Mus musculus Plastin-2 (Lcp1) (entries 1 to 267 of 534)

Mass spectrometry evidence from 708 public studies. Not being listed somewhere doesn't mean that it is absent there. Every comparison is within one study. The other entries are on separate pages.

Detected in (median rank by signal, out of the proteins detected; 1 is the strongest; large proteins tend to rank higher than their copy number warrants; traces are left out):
dendritic cells — rank 1 of 560 (1 study)
activated CD4+ T cells — rank 4 of 4600 (2 studies, 3 to 4)
spleen T cells — rank 4 of 3300 (1 study)
activated B cells — rank 8 of 7800 (2 studies, 1 to 14)
alveolar macrophages — rank 6 of 4000 (1 study)
naive CD4+ T cells — rank 7 of 3500 (4 studies, 5 to 22)
preosteoclasts — rank 9 of 5600 (1 study)
MutuDC cells — rank 11 of 6400 (1 study)
N9 microglia — rank 12 of 6300 (1 study)
B cells — rank 12 of 6000 (3 studies, 12 to 17)
spleen B cells — rank 13 of 5900 (2 studies, 10 to 16)
Th2 cells — rank 14 of 7200 (2 studies, 12 to 17)
AML cells — rank 14 of 5600 (1 study)
natural killer cells — rank 13 of 4600 (2 studies, 11 to 15)
lymph node T cells — rank 17 of 7000 (1 study)
macrophages — rank 16 of 5500 (2 studies, 10 to 21)
cytotoxic T cells — rank 17 of 6600 (5 studies, 14 to 22)
spleen — rank 17 of 6100 (13 studies, middle half 9 to 47)
splenic CD4+ T cells — rank 10 of 1700 (1 study)
mast cells — rank 21 of 6600 (1 study)
splenic red pulp macrophages — rank 21 of 6400 (1 study)
lung neutrophils — rank 18 of 4000 (2 studies, 13 to 22)
monocytic MDSCs — rank 12 of 1900 (1 study)
CD4+ T cells — rank 22 of 6100 (9 studies, middle half 15 to 62)
IMG microglial cells — rank 26 of 7700 (2 studies, 3 to 49)
Hoxb8-derived macrophages — rank 22 of 5100 (2 studies, 15 to 29)
γδT17 cells — rank 24 of 6100 (1 study)
induced regulatory T cells — rank 19 of 3800 (1 study)
bone marrow neutrophils — rank 19 of 3700 (4 studies, 17 to 35)
T cells — rank 24 of 5100 (4 studies, 17 to 33)
activated splenocytes — rank 24 of 5000 (1 study)
blood basophils — rank 21 of 3700 (1 study)
RAW264.7 cells — rank 22 of 3800 (6 studies, 12 to 220)
Hoxb8-derived neutrophils — rank 22 of 3900 (1 study)
RAW264.7 cells (Mus musculus with Streptococcus suis) — rank 19 of 2800 (1 study)
BMA3.1A7 cells — rank 27 of 5500 (1 study)
PMJ2-R cells — rank 7 of 370 (1 study)
Ba/F3 cells — rank 26 of 4900 (3 studies, 22 to 29)
splenic marginal zone B cells — rank 26 of 4900 (1 study)
marginal zone B cells — rank 26 of 4900 (1 study)
bone marrow-derived macrophages — rank 23 of 3600 (13 studies, middle half 13 to 24)
T-cell blasts — rank 25 of 4100 (1 study)
blood myeloid cells — rank 31 of 6000 (1 study)
osteoclasts — rank 24 of 3400 (1 study)
peritoneal exudate cells — rank 29 of 4700 (1 study)
blood progenitor cells — rank 39 of 8300 (1 study)
naive CD8+ T cells — rank 30 of 4700 (2 studies, 29 to 30)
CD8+ T cells — rank 35 of 6500 (15 studies, middle half 24 to 62)
bone marrow-derived dendritic cells — rank 24 of 2900 (2 studies, 9 to 38)
spinal cord macrophages — rank 41 of 8400 (1 study)
cultured microglia — rank 38 of 7000 (1 study)
thymus — rank 41 of 7800 (3 studies, 24 to 110)
dorsal root ganglion macrophages — rank 20 of 1900 (1 study)
peritoneal mast cells — rank 32 of 4700 (1 study)
Th17 cells — rank 32 of 4600 (2 studies, 12 to 53)
forearm bone — rank 40 of 6400 (1 study)
immortalized bone marrow-derived macrophages — rank 34 of 4400 (5 studies, 11 to 83)
gonadal white adipocytes — rank 46 of 7600 (1 study)
bone marrow monocytes — rank 35 of 4100 (1 study)
immortalized macrophages — rank 34 of 3400 (2 studies, 11 to 56)
bone marrow-derived dendritic cells (Mus musculus with Murine coronavirus) — rank 30 of 2600 (1 study)
pelvis — rank 47 of 6100 (1 study)
sublingual gland — rank 39 of 3900 (1 study)
activated T cells — rank 30 of 2300 (1 study)
hematopoietic stem cells — rank 25 of 1500 (3 studies, 17 to 230)
lineage-negative bone marrow cells — rank 41 of 4000 (1 study)
calvaria — rank 44 of 4600 (1 study)
bone marrow inflammatory monocytes — rank 55 of 6700 (1 study)
Hoxb8-FL cells — rank 40 of 2600 (1 study)
intestinal dendritic cells — rank 21 of 580 (1 study)
submandibular gland — rank 55 of 3900 (1 study)
pre-B cells — rank 50 of 3000 (2 studies, 43 to 56)
Hoxb8 progenitor cells — rank 64 of 4800 (1 study)
bone marrow — rank 48 of 2600 (5 studies, 8 to 99)
germinal vesicle oocytes — rank 60 of 3800 (2 studies, 18 to 100)
kidney abscess (Mus musculus with Staphylococcus aureus) — rank 45 of 2100 (1 study)
bone marrow pro/pre-B cells — rank 66 of 4200 (1 study)
fetal liver HSPCs — rank 63 of 3800 (1 study)
myeloid-derived suppressor cells — rank 19 of 340 (1 study)
late 1-cell embryo — rank 78 of 5200 (2 studies, 64 to 91)
late 2-cell embryo — rank 78 of 5200 (2 studies, 70 to 85)
bone marrow-derived macrophages (Mus musculus with Mycobacterium avium) — rank 50 of 2100 (1 study)
BV-2 cells — rank 85 of 6000 (5 studies, 62 to 220)
MII oocytes — rank 71 of 3800 (4 studies, 57 to 160)
peritoneal macrophages — rank 98 of 6800 (1 study)
synovial fluid — rank 55 of 2000 (1 study)
leukemia stem cells — rank 98 of 6100 (2 studies, 91 to 100)
hepatocellular carcinoma tumor — rank 42 of 1100 (1 study)
bone marrow myeloid cells — rank 22 of 300 (1 study)
microglia — rank 98 of 5600 (10 studies, middle half 45 to 200)
abscess interface (Mus musculus with Staphylococcus aureus) — rank 67 of 2200 (1 study)
LSK hematopoietic stem and progenitor cells — rank 58 of 1500 (1 study)
J774A.1 macrophages — rank 15 of 98 (1 study)
lung — rank 110 of 5000 (22 studies, middle half 56 to 220)
bEnd.3 cells — rank 120 of 5300 (2 studies, 110 to 120)
subcutaneous white adipose tissue — rank 140 of 6100 (3 studies, 130 to 290)
femur — rank 110 of 3700 (2 studies, 50 to 170)
4-cell embryo — rank 80 of 1700 (4 studies, 71 to 100)
8-cell embryo — rank 88 of 1900 (4 studies, 80 to 100)
1-cell embryo — rank 90 of 2000 (2 studies, 76 to 100)
2-cell embryo — rank 88 of 1800 (2 studies, 68 to 110)
preMegE bone marrow progenitors — rank 140 of 4200 (1 study)
liver sinusoidal endothelial cells — rank 170 of 6500 (1 study)
J774A.1 cells — rank 120 of 3200 (2 studies, 37 to 210)
morula — rank 110 of 2400 (4 studies, 90 to 180)
oocytes — rank 110 of 2000 (7 studies, 74 to 1400)
pancreatic ductal adenocarcinoma xenograft (Homo sapiens with Mus musculus) — rank 140 of 2800 (1 study)
gonadal adipose tissue — rank 210 of 6400 (1 study)
metaphase II oocytes — rank 110 of 1600 (1 study)
diaphragm — rank 210 of 6100 (1 study)
small intestine — rank 230 of 6000 (2 studies, 170 to 280)
visceral adipose tissue — rank 250 of 6300 (2 studies, 130 to 370)
cochlea — rank 110 of 1300 (1 study)
hematopoietic progenitor cells — rank 270 of 6600 (1 study)
lacrimal gland — rank 130 of 1500 (1 study)
lung tumor — rank 240 of 5000 (2 studies, 98 to 380)
bone marrow stromal cells — rank 98 of 800 (1 study)
subcutaneous adipose tissue — rank 290 of 6200 (2 studies, 190 to 380)
blastocyst — rank 200 of 3100 (4 studies, 47 to 210)
forebrain — rank 320 of 7600 (1 study)
sciatic nerve — rank 220 of 3300 (3 studies, 170 to 530)
large intestine — rank 320 of 7300 (1 study)
cortical GFP-negative cells — rank 240 of 3900 (2 studies, 140 to 330)
bronchoalveolar lavage fluid — rank 69 of 320 (5 studies, 63 to 100)
neuroblastoma tumor — rank 350 of 8200 (2 studies, 290 to 410)
kidney (Mus musculus with Mouse kidney parvovirus) — rank 180 of 2100 (1 study)
intestine — rank 310 of 6000 (4 studies, 120 to 500)
full-grown oocytes — rank 250 of 3800 (2 studies, 66 to 430)
aortic arch — rank 130 of 1000 (2 studies, 65 to 190)
liver-recruited macrophages — rank 280 of 4600 (1 study)
peripheral nerve — rank 220 of 2900 (1 study)
saliva — rank 220 of 2700 (1 study)
epididymal white adipose tissue — rank 300 of 4800 (5 studies, 160 to 670)
colon — rank 260 of 3400 (11 studies, middle half 220 to 400)
alveolar type 2 cells — rank 280 of 3700 (1 study)
ileum — rank 190 of 1600 (3 studies, 150 to 480)
oocytes and preimplantation embryos — rank 240 of 2600 (1 study)
stomach — rank 440 of 7700 (3 studies, 260 to 450)
ear dermis — rank 230 of 2000 (1 study)
mini-oocytes — rank 400 of 6000 (1 study)
seminal vesicle — rank 120 of 560 (1 study)
colon (Mus musculus with Citrobacter rodentium) — rank 380 of 4700 (1 study)
distal colon — rank 430 of 6000 (1 study)
cecum — rank 380 of 4200 (1 study)
feces (microbial community with Mus musculus) — rank 160 of 750 (1 study)
lung endothelial cells — rank 180 of 900 (1 study)
liver endothelial cells — rank 380 of 4100 (1 study)
cortical thymic epithelial cells — rank 320 of 2900 (1 study)
pulmonary artery smooth muscle cells — rank 290 of 2200 (1 study)
proximal colon — rank 480 of 5900 (1 study)
gastric epithelial cells — rank 410 of 4400 (1 study)
back skin dermis — rank 270 of 1900 (1 study)
ovary — rank 530 of 6900 (2 studies, 240 to 810)
trachea — rank 230 of 1300 (1 study)
cortical astrocytes — rank 410 of 3900 (2 studies, 360 to 450)
periodontal ligament — rank 150 of 500 (1 study)
blood serum — rank 190 of 840 (3 studies, 73 to 460)
preCFU-E bone marrow progenitors — rank 440 of 4400 (1 study)
dorsal root ganglion — rank 600 of 7600 (2 studies, 420 to 780)
spermatogonia — rank 590 of 7300 (1 study)
skin — rank 360 of 2600 (4 studies, 110 to 540)
reprogrammed hepatocytes — rank 470 of 3800 (1 study)
ascites — rank 290 of 1500 (2 studies, 280 to 310)
jejunum — rank 530 of 4500 (4 studies, 190 to 580)
liver — rank 540 of 4300 (93 studies, middle half 380 to 700)
J774A.1 cells (Mus musculus with Mycobacterium smegmatis) — rank 180 of 430 (1 study)
type II pneumocytes — rank 350 of 1600 (1 study)
oral lavage — rank 130 of 200 (1 study)
forepaw — rank 560 of 3500 (1 study)
muscle — rank 590 of 3500 (1 study)
kidney cortex — rank 430 of 1800 (1 study)
humerus — rank 160 of 240 (1 study)
blood plasma — rank 270 of 630 (14 studies, middle half 230 to 290)
efferent mesenteric lymph — rank 200 of 350 (1 study)
colon epithelial cells — rank 830 of 5800 (4 studies, 710 to 980)
blood plasma (Mus musculus with Candida albicans) — rank 230 of 450 (1 study)
embryo head — rank 950 of 7400 (1 study)
mammary xenograft tumor (Homo sapiens with Mus musculus) — rank 1000 of 8100 (1 study)
cecal submucosal edema — rank 520 of 2100 (1 study)
embryo — rank 850 of 5400 (2 studies, 89 to 1600)
colonic mucus — rank 470 of 1500 (1 study)
prostate — rank 670 of 3100 (2 studies, 630 to 720)
intestinal crypts — rank 760 of 3800 (2 studies, 450 to 1100)
afferent mesenteric lymph — rank 220 of 330 (1 study)
hepatocytes — rank 1000 of 6600 (3 studies, 680 to 1200)
cortico-hippocampal neurons — rank 780 of 3800 (1 study)
intestinal epithelial cells — rank 1100 of 7300 (1 study)
adipose tissue — rank 1100 of 6500 (1 study)
ileum (Mus musculus with Schistosoma mansoni) — rank 440 of 1100 (1 study)
kidney — rank 950 of 5100 (25 studies, middle half 610 to 1100)
pancreas — rank 1100 of 7000 (3 studies, 880 to 1500)
urine — rank 490 of 1300 (2 studies, 190 to 790)
Paneth cells (Mus musculus with Salmonella enterica) — rank 930 of 4600 (1 study)
glomeruli — rank 1400 of 9700 (1 study)
Paneth cells — rank 940 of 4600 (1 study)
skeletal muscle endothelial cells — rank 410 of 810 (1 study)
spinal cord — rank 850 of 3300 (6 studies, 500 to 1900)
back skin — rank 910 of 3600 (1 study)
neocortex — rank 1100 of 5100 (1 study)
brown adipose tissue — rank 830 of 3000 (10 studies, middle half 740 to 1100)
sperm — rank 1000 of 4200 (3 studies, 170 to 1000)
gonadal white adipose tissue — rank 520 of 1000 (1 study)
heart infarct border zone — rank 870 of 2900 (1 study)
thoracic aorta — rank 1400 of 7900 (1 study)
heart endothelial cells — rank 470 of 820 (1 study)
aorta — rank 1000 of 3600 (5 studies, 610 to 1900)
pancreatic islets — rank 1300 of 5900 (5 studies, 410 to 3400)
tendon — rank 940 of 3000 (2 studies, 480 to 1400)
right atrium — rank 1300 of 5500 (2 studies)
granulosa cells — rank 980 of 3200 (1 study)
intestinal villus — rank 560 of 1000 (1 study)
inhibitory forebrain neurons — rank 1100 of 3800 (1 study)
lung fibroblasts — rank 1500 of 7100 (1 study)
cerebrospinal fluid — rank 780 of 1900 (3 studies, 770 to 1100)
small intestine epithelium — rank 1200 of 4200 (2 studies, 1100 to 1300)
kidney glomerulus — rank 1700 of 8800 (1 study)
astrocytes — rank 1500 of 6800 (2 studies, 120 to 3000)
testis — rank 1400 of 5500 (8 studies, middle half 1400 to 1700)
thalamus — rank 1800 of 8800 (1 study)
soleus muscle — rank 1300 of 4200 (5 studies, 650 to 2600)
left ventricle — rank 1400 of 4900 (4 studies, 760 to 1500)
right ventricle — rank 1400 of 4900 (3 studies, 800 to 1600)
circle of Willis — rank 1300 of 4000 (1 study)
pancreatic epithelial cells — rank 1500 of 5400 (1 study)
heart — rank 1200 of 3800 (32 studies, middle half 900 to 1700)
cortex — rank 1500 of 5400 (2 studies, 190 to 2800)
brain endothelial cells — rank 1300 of 4300 (5 studies, 670 to 1900)
intestinal organoids — rank 1400 of 4600 (3 studies, 1100 to 1700)
left atrium — rank 1500 of 5300 (2 studies, 1400 to 1500)
cecal contents (microbial community with Mus musculus) — rank 890 of 1800 (1 study)
heart left ventricle — rank 1400 of 4200 (5 studies, 1200 to 2200)
glomerular endothelial cells — rank 1400 of 4000 (1 study)
glomerulus — rank 1400 of 4200 (5 studies, 750 to 2300)
skeletal muscle — rank 1300 of 3300 (13 studies, middle half 860 to 1400)
hippocampal slice culture — rank 960 of 1800 (1 study)
colon epithelium (Mus musculus with Citrobacter rodentium) — rank 1800 of 6300 (1 study)
prefrontal cortex — rank 1700 of 5600 (4 studies, 740 to 3500)
corpus callosum — rank 1700 of 5100 (2 studies, 640 to 2700)
hypothalamus — rank 1900 of 6000 (5 studies, 1100 to 2700)
mesangial cells — rank 1500 of 3500 (1 study)
olfactory bulb — rank 1800 of 4800 (2 studies, 1400 to 2200)
anterior presomitic mesoderm — rank 2200 of 7500 (1 study)
rectus femoris muscle — rank 1300 of 2700 (1 study)
somites — rank 2300 of 7500 (1 study)
embryonic fibroblasts — rank 2200 of 6400 (7 studies, 200 to 4700)
midbrain — rank 2000 of 5100 (1 study)
brain — rank 2100 of 5600 (33 studies, middle half 1600 to 2400)
nucleus accumbens — rank 2100 of 5400 (1 study)
posterior presomitic mesoderm — rank 2400 of 7400 (1 study)
fibroblasts — rank 2500 of 7900 (1 study)
tibialis anterior muscle — rank 1300 of 2000 (3 studies, 330 to 1500)
reticulocytes — rank 1300 of 2000 (1 study)
striatum — rank 2200 of 5700 (7 studies, 1000 to 3200)
lens — rank 1600 of 3200 (1 study)
podocytes — rank 1700 of 3500 (1 study)
cortical cultures — rank 2000 of 4200 (1 study)
hippocampus — rank 2200 of 5100 (26 studies, middle half 1800 to 2800)
frontal cortex — rank 2300 of 5400 (2 studies)
quadriceps muscle — rank 2100 of 4200 (2 studies, 1600 to 2500)
cerebral cortex — rank 2600 of 6700 (8 studies, middle half 1700 to 2900)
muscle satellite cells — rank 1700 of 2700 (1 study)
cardiac outflow tract — rank 2600 of 6200 (1 study)
gastrocnemius muscle — rank 2100 of 4100 (3 studies, 1600 to 3300)
neural retina — rank 2800 of 6200 (2 studies, 2600 to 2900)
hippocampal graft (Homo sapiens with Mus musculus) — rank 3100 of 7600 (1 study)
cerebellum — rank 2800 of 6000 (7 studies, 1800 to 3500)
cortical cultures (Mus musculus with Human alphaherpesvirus 1) — rank 2300 of 4100 (1 study)